== Bos taurus C10H15orf48, Chromosome 10 C15orf48 homolog ==

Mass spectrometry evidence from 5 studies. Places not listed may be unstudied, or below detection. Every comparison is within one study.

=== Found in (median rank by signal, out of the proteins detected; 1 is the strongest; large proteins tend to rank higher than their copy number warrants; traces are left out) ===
  sperm — #69 of 1700 (3 studies, 56 to 96)
  rumen epithelium — #1000 of 3000 (1 study)
  4-6 cell embryo — #800 of 1600 (1 study)
  8-12 cell embryo — #940 of 1600 (1 study)